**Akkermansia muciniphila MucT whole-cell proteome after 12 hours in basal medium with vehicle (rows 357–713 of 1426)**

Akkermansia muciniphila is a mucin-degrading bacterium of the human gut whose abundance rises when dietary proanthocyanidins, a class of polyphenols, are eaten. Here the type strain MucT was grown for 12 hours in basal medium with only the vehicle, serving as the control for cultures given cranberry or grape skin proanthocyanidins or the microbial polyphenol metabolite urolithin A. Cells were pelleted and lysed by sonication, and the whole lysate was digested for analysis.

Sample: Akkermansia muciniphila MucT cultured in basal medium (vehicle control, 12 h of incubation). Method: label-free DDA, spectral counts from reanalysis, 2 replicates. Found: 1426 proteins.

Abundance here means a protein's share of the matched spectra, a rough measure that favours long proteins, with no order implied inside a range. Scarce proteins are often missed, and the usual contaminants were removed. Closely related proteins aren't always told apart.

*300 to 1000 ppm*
- A0A2N8HCC5 (Tryptophan synthase beta chain)
- A0A2N8I3S6 (Large ribosomal subunit protein bL36)
- A0AAP8NNV6 (Abhydrolase family protein)
- A0AAP8T8J8 (LL-diaminopimelate aminotransferase)
- A0AAP8TAH0 (UDP-glucose 6-dehydrogenase)
- acpP (Acyl carrier protein) [A0A2N8IIW9]
- alr (Alanine racemase) [A0AAP8T8Z0]
- AMLFYP55_01894 (Uncharacterized protein) [A0A6N2S459]
- AMLFYP55_02523 (Glyoxalase/Bleomycin resistance protein/Dioxygenase superfamily protein) [A0A6N2T9Y5]
- argB (Acetylglutamate kinase) [A0A6N2VLF6]
- argC (N-acetyl-gamma-glutamyl-phosphate reductase) [A0AAP8NN06]
- argJ (Arginine biosynthesis bifunctional protein ArgJ) [A0AAX0WMW2]
- argS (Arginine--tRNA ligase) [A0A2N8HDS5]
- aroA (3-phosphoshikimate 1-carboxyvinyltransferase) [A0AAX0WIE5]
- asnS (Asparagine--tRNA ligase) [A0A6N2UWI8]
- atpG (ATP synthase gamma chain) [A0A2N8ITW8]
- carB (Carbamoyl phosphate synthase large chain) [A0A2N8HG26]
- citB (Aconitate hydratase) [A0A6N2V177]
- cmk (Cytidylate kinase) [A0A2N8HET3]
- cobA (uroporphyrinogen-III C-methyltransferase) [A0AAP8NK46]
- CXT95_00200 (Sugar-binding protein) [A0AAX0WMU3]
- CXT95_00225 (DUF3313 domain-containing protein) [A0AAX0WL71]
- CXT95_00255 (SecDF P1 head subdomain domain-containing protein) [A0AAX0WLF5]
- CXT95_00260 (Transcriptional regulator) [A0A2N8IQZ6]
- CXT95_00280 (NAD(P)H-dependent oxidoreductase) [A0AAX0WME1]
- CXT95_00315 (DUF4405 domain-containing protein) [A0A2N8IC45]
- CXT95_00345 (Nicotinate-nucleotide adenylyltransferase) [A0A2N8IA02]
- CXT95_00350 (Zinc finger/thioredoxin putative domain-containing protein) [A0AAX0WMJ4]
- CXT95_00365 (DUF58 domain-containing protein) [A0AAX0WMF9]
- CXT95_00385 (Theronine dehydrogenase) [A0A2N8IA11]
- CXT95_00460 (cysteine-S-conjugate beta-lyase) [A0AAX0WN00]
- CXT95_00590 (Lipid carrier--UDP-N-acetylgalactosaminyltransferase) [A0AAX0WLM1]
- CXT95_00605 (BexD/CtrA/VexA family polysaccharide export protein) [A0AAX0WMN2]
- CXT95_00770 (alpha-L-fucosidase) [A0AAX0WMT7]
- CXT95_01275 (Protein arginine kinase) [A0A2N8IJ67]
- CXT95_01460 (Hydroxymethylbilane synthase) [A0AAX0WMJ9]
- CXT95_01495 (Sugar kinase) [A0AAX0WMZ1]
- CXT95_01515 (HlyD family secretion protein) [A0AAX0WLW6]
- CXT95_01700 (Peptidase M28 domain-containing protein) [A0AAX0WMP5]
- CXT95_01835 (MCE family protein) [A0AAX0WRY1]
- CXT95_01840 (DUF883 domain-containing protein) [A0A2N8IQC4]
- CXT95_01850 (DUF4235 domain-containing protein) [A0AAX0WS10]
- CXT95_01975 (Transcriptional regulator MntR) [A0A2N8II66]
- CXT95_01990 (Small basic protein) [A0A2N8IBK9]
- CXT95_02135 (P-type Ca(2+) transporter) [A0AAX0WMW5]
- CXT95_02200 (Sodium ion-translocating decarboxylase subunit beta) [A0AAX0WS96]
- CXT95_02285 (Glycosyl hydrolase family 95 N-terminal domain-containing protein) [A0AAX0WPH6]
- CXT95_02360 (Autotransporter domain-containing protein) [A0AAX0WKA6]
- CXT95_02660 (inorganic diphosphatase) [A0AAX0WLE4]
- CXT95_02745 (Preprotein translocase subunit SecE) [A0A2N8HNB5]
- CXT95_02800 (Ancillary SecYEG translocon subunit/Cell division coordinator CpoB TPR domain-containing protein) [A0AAP8NL47]
- CXT95_02805 (Uncharacterized protein) [A0A2N8I4T3]
- CXT95_02820 (Uncharacterized protein) [A0AAX0WL01]
- CXT95_02835 (Ankyrin repeat domain-containing protein) [A0AAX0WLX5]
- CXT95_02925 (L-aspartate oxidase) [A0A2N8I4Q9]
- CXT95_03010 (Sugar kinase) [A0A857Z916]
- CXT95_03055 (M42 family peptidase) [A0AAX0WLC2]
- CXT95_03125 (Type-4 uracil-DNA glycosylase) [A0AAX0WM56]
- CXT95_03365 (S-adenosylhomocysteine deaminase) [A0AAX0WQ09]
- CXT95_03385 (TonB-dependent receptor) [A0AAX0WM98]
- CXT95_03665 (Lipoprotein) [A0AAX0WLI3]
- CXT95_03705 (NodB homology domain-containing protein) [A0AAX0WLX3]
- CXT95_03770 (DUF3472 domain-containing protein) [A0A2N8I2T5]
- CXT95_03795 (Polyprenyl synthetase family protein) [A0A2N8J053]
- CXT95_03820 (Superoxide dismutase) [A0A2N8IF17]
- CXT95_03840 (YlbF family regulator) [A0A2N8IF03]
- CXT95_03865 (Prepilin-type N-terminal cleavage/methylation domain-containing protein) [A0A2N8IUQ8]
- CXT95_03870 (Glycosyltransferase) [A0AAP8NMT4]
- CXT95_04080 (GDSL family lipase) [A0AAX0WML8]
- CXT95_04095 (Lipid A biosynthesis acyltransferase) [A0AAX0WKJ9]
- CXT95_04110 (Osmotically inducible protein OsmC) [A0AAX0WN41]
- CXT95_04150 (Anthranilate synthase component I family protein) [A0AAX0WNE4]
- CXT95_04170 (L-glyceraldehyde 3-phosphate reductase) [A0A857ZDK6]
- CXT95_04185 (Type II secretion system protein) [A0AAP8NNB4]
- CXT95_04190 (Prepilin-type N-terminal cleavage/methylation domain-containing protein) [A0AAX0WM00]
- CXT95_04465 (FAD-binding oxidoreductase) [A0AAX0WKM7]
- CXT95_04480 (Right handed beta helix domain-containing protein) [A0AAX0WMU8]
- CXT95_04525 (Polymer-forming cytoskeletal protein) [A0AAX0WMJ8]
- CXT95_04615 (NAD(P)H-dependent oxidoreductase) [A0AAX0WMB8]
- CXT95_04800 (Uncharacterized protein) [A0A2N8IV97]
- CXT95_04835 (Sel1 repeat family protein) [A0A2N8IVB0]
- CXT95_05035 (Peroxiredoxin) [A0A2N8IVF2]
- CXT95_05055 (Polymer-forming cytoskeletal protein) [A0A2N8IVF8]
- CXT95_05110 (Insulinase family protein) [A0AAX0WM87]
- CXT95_05200 (NADPH-dependent assimilatory sulfite reductase hemoprotein subunit) [A0AAX0WML4]
- CXT95_05285 (Aminotransferase) [A0AAX0WM49]
- CXT95_05305 (Secreted protein) [A0AAX0WQZ7]
- CXT95_05325 (Pyridoxal phosphate homeostasis protein) [A0AAX0WN76]
- CXT95_05375 (Fe-S metabolism protein SufE) [A0AAX0WMN9]
- CXT95_05380 (PEGA domain-containing protein) [A0A2N8IS64]
- CXT95_05410 (Glycerol-3-phosphate cytidylyltransferase) [A0AAX0WQY6]
- CXT95_05415 (LicD/FKTN/FKRP nucleotidyltransferase domain-containing protein) [A0AAX0WN90]
- CXT95_05485 (Uncharacterized protein) [A0AAX0WP16]
- CXT95_05645 (LysM peptidoglycan-binding domain-containing protein) [A0AAJ2JRL6]
- CXT95_05705 (Acetolactate synthase small subunit) [A0AAX0WK89]
- CXT95_05785 (Uncharacterized protein) [A0AAX0WK99]
- CXT95_05795 (Pre-heme d1 synthase) [A0A2N8J2I8]
- CXT95_05800 (O-acetylhomoserine aminocarboxypropyltransferase) [A0AAX0WK47]
- CXT95_05905 (Transglutaminase-like domain-containing protein) [A0AAX0WIU0]
- CXT95_05980 (Glycosyltransferase family 8 protein) [A0AAP8NLT9]
- CXT95_06095 (Aminoglycoside phosphotransferase family protein) [A0A2N8IRN7]
- CXT95_06165 (Uncharacterized protein) [A0AAX0WJT1]
- CXT95_06195 (Probable transcriptional regulatory protein CXT95_06195) [A0A2N8IDL2]
- CXT95_06255 (Beta-glucanase) [A0AAX0WIZ8]
- CXT95_06295 (Peptidase C39-like domain-containing protein) [A0A2N8I050]
- CXT95_06330 (DNA 3'-5' helicase) [A0AAX0WJ74]
- CXT95_06355 (Organic solvent tolerance-like N-terminal domain-containing protein) [A0AAX0WN34]
- CXT95_06410 (Protease Do-like PDZ domain-containing protein) [A0AAX0WJ83]
- CXT95_06440 (N-acetylmuramoyl-L-alanine amidase) [A0A2N8IL82]
- CXT95_06475 (LysM peptidoglycan-binding domain-containing protein) [A0AAX0WKJ8]
- CXT95_06500 (Penicillin-binding protein 2) [A0AAX0WK07]
- CXT95_06815 (Uncharacterized protein) [A0A2N8I0F8]
- CXT95_06895 (1-acyl-sn-glycerol-3-phosphate acyltransferase) [A0AAX0WJA4]
- CXT95_06925 (Protein kinase domain-containing protein) [A0AAX0WL54]
- CXT95_07015 (ABC transporter ATP-binding protein) [A0AAX0WKK2]
- CXT95_07020 (Peptidyl-prolyl cis-trans isomerase) [A0AAX0WIZ0]
- CXT95_07025 (Disulfide bond chaperone) [A0AAX0WJS5]
- CXT95_07110 (DUF5110 domain-containing protein) [A0AAX0WJV9]
- CXT95_07170 (ABC transporter ATP-binding protein) [A0A2N8I1T6]
- CXT95_07265 (C4-type zinc ribbon domain-containing protein) [A0AAX0WLB2]
- CXT95_07270 (3'-5' exonuclease domain-containing protein) [A0AAX0WNC6]
- CXT95_07280 (Nucleoside triphosphate pyrophosphohydrolase) [A0AAX0WJ45]
- CXT95_07330 (SAM-dependent MTase RsmB/NOP-type domain-containing protein) [A0AAX0WKH7]
- CXT95_07390 (indole-3-glycerol-phosphate synthase) [A0AAX0WL19]
- CXT95_07425 (Biopolymer transporter ExbD) [A0AAX0WNL1]
- CXT95_07440 (Tetratricopeptide repeat protein) [A0AAX0WNF7]
- CXT95_07460 (Beta-galactosidase) [A0AAX0WLN2]
- CXT95_07470 (M42 family peptidase) [A0A2N8IU43]
- CXT95_07480 (Phosphoribosylformylglycinamidine synthase) [A0A2N8I1H7]
- CXT95_07540 (Uncharacterized protein) [A0AAX0WJ80]
- CXT95_07545 (KpsF/GutQ family sugar-phosphate isomerase) [A0A2N8I1F5]
- CXT95_07590 (L,D-TPase catalytic domain-containing protein) [A0AAX0WNP2]
- CXT95_07725 (SUF system FeS cluster assembly SufBD core domain-containing protein) [A0AAX0WK27]
- CXT95_07785 (Polyphosphate kinase-2-related domain-containing protein) [A0AAX0WJC6]
- CXT95_07790 (Uncharacterized protein) [A0A2N8ITX9]
- CXT95_07805 (3-deoxy-D-manno-octulosonic acid transferase) [A0AAX0WL83]
- CXT95_07840 (Nudix hydrolase domain-containing protein) [A0AAX0WNT6]
- CXT95_07845 (Tetratricopeptide repeat protein) [A0AAX0WIX1]
- CXT95_07880 (RNA polymerase subunit sigma-24) [A0A410E3G8]
- CXT95_07900 (SGNH hydrolase-type esterase domain-containing protein) [A0AAX0WK02]
- CXT95_07905 (Sialate O-acetylesterase domain-containing protein) [A0AAX0WJT4]
- CXT95_08050 (Signal recognition particle-docking protein FtsY) [A0AAX0WLB0]
- CXT95_08220 (M23 family peptidase) [A0A2N8I811]
- CXT95_08280 (HlyC/CorC family transporter) [A0AAX0WLG7]
- CXT95_08290 (Uncharacterized protein) [A0A857Z715]
- CXT95_08370 (Uncharacterized protein) [A0A2N8IGG7]
- CXT95_08385 (Uncharacterized protein) [A0AAX0WKM4]
- CXT95_08480 (DUF255 domain-containing protein) [A0AAX0WP71]
- CXT95_08485 (OsmC family peroxiredoxin) [A0A2N8ITG3]
- CXT95_08530 (FtsX-like permease family protein) [A0AAX0WKB2]
- CXT95_08565 (Tetratricopeptide repeat protein) [A0AAX0WJB2]
- CXT95_08720 (MotA/TolQ/ExbB proton channel family protein) [A0A2N8IGP6]
- CXT95_08820 (Threonylcarbamoyl-AMP synthase) [A0AAX0WM30]
- CXT95_08845 (HDIG domain-containing protein) [A0AAX0WKI3]
- CXT95_09310 (Lipid-A-disaccharide synthase) [A0AAX0WHF8]
- CXT95_09350 (Phosphoesterase) [A0A2N8HYU2]
- CXT95_09375 (Hydrophobe/amphiphile efflux-1 family RND transporter) [A0AAX0WIT8]
- CXT95_09390 (Citramalate synthase) [A0AAX0WJZ1]
- CXT95_09400 (RNA-binding protein) [A0A2N8IX48]
- CXT95_09440 (Hydrophobe/amphiphile efflux-1 family RND transporter) [A0AAX0WI40]
- CXT95_09445 (Efflux RND transporter periplasmic adaptor subunit) [A0AAX0WIG7]
- CXT95_09615 (Serine/threonine protein kinase) [A0A2N8I9I3]
- CXT95_09640 (LamG domain-containing protein) [A0AAX0WHI8]
- CXT95_09690 (Sel1 repeat family protein) [A0AAX0WI65]
- CXT95_09765 (Aspartokinase) [A0A2N8ISQ3]
- CXT95_09770 (Homoserine dehydrogenase) [A0AAX0WID3]
- CXT95_09875 (N-acetylneuraminate lyase) [A0A2N8IH56]
- CXT95_09880 (Uncharacterized protein) [A0AAX0WI92]
- CXT95_09885 (NAD(P)-dependent oxidoreductase) [A0AAX0WIP6]
- CXT95_09890 (Tetratricopeptide repeat protein) [A0AAX0WJ01]
- CXT95_09905 (YbjN domain-containing protein) [A0A2N8IK97]
- CXT95_09990 (beta-N-acetylhexosaminidase) [A0AAX0WK56]
- CXT95_10035 (Alcohol dehydrogenase) [A0AAX0WJH8]
- CXT95_10070 (Tetratricopeptide repeat protein) [A0AAX0WMB1]
- CXT95_10200 (Isocitrate dehydrogenase) [A0A2N8IHL8]
- CXT95_10335 (Peptide ABC transporter ATP-binding protein) [A0AAX0WMF0]
- CXT95_10340 (Peptide ABC transporter substrate-binding protein) [A0AAX0WHR2]
- CXT95_10430 (exo-alpha-sialidase) [A0AAX0WMH7]
- CXT95_10440 (MFS transporter) [A0AAX0WKA4]
- CXT95_10460 (Class II aldolase family protein) [A0AAX0WIV5]
- CXT95_10540 (Enolase C-terminal domain-containing protein) [A0AAX0WIX4]
- CXT95_10690 (Uncharacterized protein) [A0A2N8I8G6]
- CXT95_10740 (DUF58 domain-containing protein) [A0AAX0WJ17]
- CXT95_10750 (VWFA domain-containing protein) [A0AAX0WML9]
- CXT95_10755 (VWFA domain-containing protein) [A0AAX0WHY2]
- CXT95_10995 (ABC transporter ATP-binding protein) [A0AAX0WJQ1]
- CXT95_11000 (Uncharacterized protein) [A0AAX0WLH2]
- CXT95_11005 (AAA family ATPase) [A0AAX0WJE1]
- CXT95_11105 (Uncharacterized protein) [A0A2N8HBA6]
- CXT95_11235 (Uncharacterized protein) [A0AAP8NKH8]
- CXT95_11325 (DNA 3'-5' helicase) [A0AAX0WHS4]
- CXT95_11330 (Transporter) [A0AAX0WGY2]
- CXT95_11430 (Peptidyl-prolyl cis-trans isomerase) [A0AAX0WHL5]
- CXT95_11580 (Chromosome partition protein Smc) [A0AAX0WHP4]
- CXT95_11595 (Peptidase U32) [A0AAX0WII0]
- CXT95_11610 (Corrinoid adenosyltransferase) [A0AAX0WIC8]
- CXT95_11720 (Efflux RND transporter periplasmic adaptor subunit) [A0AAX0WJF2]
- CXT95_11735 (2-oxoisovalerate dehydrogenase subunit alpha) [A0AAP8NL57]
- CXT95_11760 (Late embryogenesis abundant protein) [A0A2N8IPZ3]
- CXT95_11900 (Alpha-galactosidase) [A0AAX0WH63]
- CXT95_11940 (HD domain-containing protein) [A0AAX0WLK0]
- CXU09_00315 (FAD-binding protein) [A0AAP8TA46]
- CXU09_00730 (Sporulation initiation inhibitor Soj) [A0AAP8NMG0]
- CXU09_00770 (Uncharacterized protein) [A0AAP8NP82]
- CXU09_00825 (ATP/GTP-binding protein) [A0AAP8NMT2]
- CXU09_01735 (Uncharacterized protein) [A0AAP8TA94]
- CXU09_01925 (indole-3-glycerol-phosphate synthase) [A0AAP8TA99]
- CXU09_01965 (BPL/LPL catalytic domain-containing protein) [A0AAP8NNV9]
- CXU09_02000 (Uncharacterized protein) [A0A2N8IAC3]
- CXU09_02085 (Outer membrane lipoprotein-sorting protein) [A0AAP8TAB3]
- CXU09_02105 (3-dehydroquinate dehydratase) [A0A2N8I327]
- CXU09_02150 (Uncharacterized protein) [A0A2N8I346]
- CXU09_02735 (RND efflux pump membrane fusion protein barrel-sandwich domain-containing protein) [A0AAP8NNR6]
- CXU09_02810 (AsmA-like C-terminal domain-containing protein) [A0AAP8NNK4]
- CXU09_03060 (Uncharacterized protein) [A0A2N8I3J1]
- CXU09_03085 (Polyprenyl synthetase family protein) [A0AAP8TC99]
- CXU09_03205 (Inositol-1-monophosphatase) [A0AAP8NNE4]
- CXU09_03270 (Lipoprotein) [A0AAP8TAI8]
- CXU09_03340 (PDZ domain-containing protein) [A0AAP8NLB5]
- CXU09_03705 (Alpha-glucan family phosphorylase) [A0AAP8T9I7]
- CXU09_03720 (MBL fold metallo-hydrolase) [A0AAP8T9M8]
- CXU09_04215 (Peptide ABC transporter ATP-binding protein) [A0AAP8NMX4]
- CXU09_04230 (Uncharacterized protein) [A0A2N8I103]
- CXU09_04345 (ATPase AAA-type core domain-containing protein) [A0AAP8NLN7]
- CXU09_04430 (Sigma-54-dependent Fis family transcriptional regulator) [A0A2N8I101]
- CXU09_04520 (Acetyltransferase) [A0AAP8NM40]
- CXU09_04695 (HEAT repeat domain-containing protein) [A0AAP8NM00]
- CXU09_04805 (Glycosyl transferase) [A0AAP8NLQ4]
- CXU09_05210 (Uncharacterized protein) [A0AAP8NM46]
- CXU09_05285 (Uncharacterized protein) [A0AAP8NLV1]
- CXU09_05365 (MotA/TolQ/ExbB proton channel family protein) [A0AAP8T9X3]
- CXU09_05525 (Insulinase family protein) [A0AAP8T9T0]
- CXU09_05855 (DNA-binding response regulator) [A0AAP8NMG1]
- CXU09_05860 (histidine kinase) [A0AAP8T9Z7]
- CXU09_06150 (MarR family transcriptional regulator) [A0AAP8NL14]
- CXU09_06295 (TrkA family potassium uptake protein) [A0AAJ2JRE7]
- CXU09_06895 (Lipoprotein) [A0AAP8NMF4]
- CXU09_06925 (MnmC-like methyltransferase domain-containing protein) [A0AAP8T9E2]
- CXU09_06930 (Uncharacterized protein) [A0A2N8I036]
- CXU09_07010 (3-deoxy-8-phosphooctulonate synthase) [A0AAP8T937]
- CXU09_07055 (3-isopropylmalate dehydratase) [A0AAP8NLI1]
- CXU09_07295 (exo-alpha-sialidase) [A0AAP8NLI7]
- CXU09_08405 (Cytochrome c domain-containing protein) [A0AAP8NKQ0]
- CXU09_08605 (Uncharacterized protein) [A0A2N8HZK9]
- CXU09_08780 (Uncharacterized protein) [A0A2N8HYB7]
- CXU09_09205 (Uncharacterized protein) [A0A2N8IH49]
- CXU09_09265 (12-oxophytodienoate reductase) [A0AAP8NK70]
- CXU09_09320 (Methionine synthase) [A0AAP8NKP7]
- CXU09_09425 (Pyruvate, phosphate dikinase) [A0AAP8T8W4]
- CXU09_09515 (Tryptophanase) [A0AAP8T8W8]
- CXU09_09645 (beta-N-acetylhexosaminidase) [A0AAP8NKE3]
- CXU09_09885 (Thioredoxin domain-containing protein) [A0AAP8NKC0]
- CXU09_10030 (LysM domain-containing protein) [A0AAP8NL01]
- CXU09_10075 (Bacterial sugar transferase domain-containing protein) [A0AAP8T8M8]
- CXU09_10490 (Uncharacterized protein) [A0AAP8T8P8]
- CXU09_10540 (Alpha-ketoacid dehydrogenase subunit beta) [A0A2N8IQ08]
- CXU09_10555 (Uncharacterized protein) [A0AAP8T8P0]
- CXU09_10765 (Thioredoxin domain-containing protein) [A0AAP8NL82]
- CXU09_11895 (Ferritin) [A0A2N8IAX4]
- CXU22_00395 (KH domain-containing protein) [A0A2N8HGT3]
- CXU22_05285 (Acyltransferase) [A0A2N8HDN2]
- CXU22_10705 (Uncharacterized protein) [A0A2N8HB80]
- cysD (Sulfate adenylyltransferase subunit 2) [A0AAX0WMI9]
- cysN (Sulfate adenylyltransferase subunit 1) [A0AAX0WNM4]
- dapB (4-hydroxy-tetrahydrodipicolinate reductase) [A0A2N8IPU1]
- der (GTPase Der) [A0A6N2QWY6]
- dnaB (Replicative DNA helicase) [A0A2N8INA3]
- dnaG (DNA primase) [A0AAX0WQ18]
- dxs (1-deoxy-D-xylulose-5-phosphate synthase) [A0A6N2QX68]
- fabD (Malonyl CoA-acyl carrier protein transacylase) [A0A2N8HD00]
- fcl (GDP-L-fucose synthase) [A0AAX0WJS9]
- fmt (Methionyl-tRNA formyltransferase) [A0AAP8NK38]
- folD (Bifunctional protein FolD) [A0A2N8HCK4]
- folE2 (GTP cyclohydrolase FolE2) [A0A2N8HE68]
- ftsA (Cell division protein FtsA) [A0AAP8NMQ3]
- galE (UDP-glucose 4-epimerase) [A0A6N2VE28]
- galK (Galactokinase) [A0AAX0WHX1]
- gatA (Glutamyl-tRNA(Gln) amidotransferase subunit A) [A0AAP8NJJ6]
- gatB (Aspartyl/glutamyl-tRNA(Asn/Gln) amidotransferase subunit B) [A0A6N2TB25]
- gpmI (2,3-bisphosphoglycerate-independent phosphoglycerate mutase) [A0A6N2QWT0]
- hflX (GTPase HflX) [A0AAX0WN80]
- hisD (Histidinol dehydrogenase) [A0A6N2UCC3]
- hisI (Phosphoribosyl-AMP cyclohydrolase) [A0AAP8NM42]
- hisS (Histidine--tRNA ligase) [A0AAP8NQ79]
- hppA (Putative K(+)-stimulated pyrophosphate-energized sodium pump) [A0A2N8HDF6]
- ilvD (Dihydroxy-acid dehydratase) [A0A6N2VJ01]
- ilvE (Branched-chain-amino-acid aminotransferase) [A0A2N8HFC2]
- infC (Translation initiation factor IF-3) [A0A2N8HBJ3]
- ispH (4-hydroxy-3-methylbut-2-enyl diphosphate reductase) [A0AAJ2MZL6]
- lepA (Elongation factor 4) [A0A2N8HAX8]
- lepB (Signal peptidase I) [A0A2N8HD32]
- leuB (3-isopropylmalate dehydrogenase) [A0A2N8HFN3]
- leuC (3-isopropylmalate dehydratase large subunit) [A0A2N8HF76]
- ligA (DNA ligase) [A0A6N2RSX5]
- lipA (Lipoyl synthase) [A0AAP8NKV7]
- lptB (LPS export ABC transporter ATP-binding protein) [A0A2N8HF95]
- lpxA (Acyl-[acyl-carrier-protein]--UDP-N-acetylglucosamine O-acyltransferase) [A0A2N8IHY0]
- lysA (Diaminopimelate decarboxylase) [A0AAP8NMK3]
- map (Methionine aminopeptidase) [A0A2N8I8C2]
- menB (1,4-dihydroxy-2-naphthoyl-CoA synthase) [A0A2N8HG40]
- metK (S-adenosylmethionine synthase) [A0A6N2VCI8]
- mnmG (tRNA uridine 5-carboxymethylaminomethyl modification enzyme MnmG) [A0AAP8NL84]
- mpl (UDP-N-acetylmuramate:L-alanyl-gamma-D-glutamyl-meso-diaminopimelate ligase) [A0AAX0WJ21]
- mscL (Large-conductance mechanosensitive channel) [A0A2N8IPX3]
- murA (UDP-N-acetylglucosamine 1-carboxyvinyltransferase) [A0AAX0WJV7]
- murC (Multifunctional fusion protein) [A0A6N2SXW8]
- murD (UDP-N-acetylmuramoylalanine--D-glutamate ligase) [A0AAX0WJ84]
- murG (UDP-N-acetylglucosamine--N-acetylmuramyl-(pentapeptide) pyrophosphoryl-undecaprenol N-acetylglucosamine transferase) [A0A2N8HF58]
- mutS (DNA mismatch repair protein MutS) [A0A6N2QZR2]
- nadE (Glutamine-dependent NAD(+) synthetase) [A0AAX0WIU6]
- nagA (N-acetylglucosamine-6-phosphate deacetylase) [A0A2N8HAQ0]
- nagB (Glucosamine-6-phosphate deaminase) [A0A2N8HGV2]
- nuoH (NADH-quinone oxidoreductase subunit H) [A0A2N8HCK7]
- nusB (Transcription antitermination protein NusB) [A0A2N8HGA1]
- obg (GTPase Obg) [A0A6N2URS7]
- panC (Pantothenate synthetase) [A0A2N8HG88]
- pdxJ (Pyridoxine 5'-phosphate synthase) [A0AAP8T855]
- pheS (Phenylalanine--tRNA ligase alpha subunit) [A0A2N8HBZ5]
- plsX (Phosphate acyltransferase) [A0AAX0WJF3]
- prfA (Peptide chain release factor 1) [A0A2N8I2H0]
- prs (Ribose-phosphate pyrophosphokinase) [A0A6N2TS66]
- purA (Adenylosuccinate synthetase) [A0A2N8HDN3]
- purD (Phosphoribosylamine--glycine ligase) [A0AAP8T8R6]
- pyk (Pyruvate kinase) [A0AAJ2JNL6]
- pyrE (Orotate phosphoribosyltransferase) [A0A2N8IC25]
- pyrH (Uridylate kinase) [A0A2N8I4K4]
- raiA (Ribosome hibernation promoting factor) [A0A2N8HAU9]
- recJ (Single-stranded-DNA-specific exonuclease RecJ) [A0A2N8IQT2]
- rfaD (ADP-L-glycero-D-manno-heptose-6-epimerase) [A0A2N8HFQ5]
- rmpM (Outer membrane protein class 4) [A0A6N2V0S4]
- rnc (Ribonuclease 3) [A0AAX0WKS8]
- rph (Ribonuclease PH) [A0AAP8NLN4]
- rplR (Large ribosomal subunit protein uL18) [A0A2N8HAN3]
- rplU (Large ribosomal subunit protein bL21) [A0A2N8I1C0]
- rplW (Large ribosomal subunit protein uL23) [A0A2N8I0Z4]
- rplX (Large ribosomal subunit protein uL24) [A0A2N8IIS4]
- rpmA (Large ribosomal subunit protein bL27) [A0A2N8I6S9]
- rpmC (Large ribosomal subunit protein uL29) [A0A2N8HQL3]
- rpmF (Large ribosomal subunit protein bL32) [A0AAJ2MZ84]
- rpmG (Large ribosomal subunit protein bL33) [A0A2N8HUN6]
- rpmH (Large ribosomal subunit protein bL34) [A0A2N8HHR0]
- rpsK (Small ribosomal subunit protein uS11) [A0A2N8HG74]
- rpsS (Small ribosomal subunit protein uS19) [A0A2N8HFR5]
- rpsT (Small ribosomal subunit protein bS20) [A0AAP8NP46]
- rseP (Zinc metalloprotease) [A0AAX0WN10]
- speA (Biosynthetic arginine decarboxylase) [A0A2N8HDD8]
- sufB (Fe-S cluster assembly protein SufB) [A0AAX0WL70]
- sufC (Fe-S cluster assembly ATPase SufC) [A0AAX0WJU0]
- tgt (Queuine tRNA-ribosyltransferase) [A0A2N8ITC7]
- thiC (Phosphomethylpyrimidine synthase) [A0A2N8HGV6]
- tpiA (Triosephosphate isomerase) [A0A2N8HGP3]
- trpS (Tryptophan--tRNA ligase) [A0A2N8HE14]
- trxB (Thioredoxin reductase) [A0AAP8NNM7]
- uvrB (UvrABC system protein B) [A0A6N2TY76]
- xseA (Exodeoxyribonuclease 7 large subunit) [A0AAX0WLM6]
- yajC (Sec translocon accessory complex subunit YajC) [A0AAX0WK80]
- ychF (Ribosome-binding ATPase YchF) [A0AAX0WK69]